Title: deoC2 Deoxyribose-phosphate aldolase 2, Yersinia pestis

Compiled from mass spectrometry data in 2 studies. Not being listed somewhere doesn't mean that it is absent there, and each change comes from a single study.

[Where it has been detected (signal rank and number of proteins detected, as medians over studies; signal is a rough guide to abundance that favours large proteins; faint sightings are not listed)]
  cultured cells  rank 640 of 1600 (1 study)

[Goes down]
  Yersinia pestis KIM10+ grown in LB broth at 21 °C to mid-exponential phase | hdfR deletion vs wild type, grown at 21 °C | 1.7× (n=5)
  Yersinia pestis KIM10+ grown in LB broth at 37 °C to mid-exponential phase | hdfR deletion vs wild type, grown at 37 °C | 2.1× (n=5)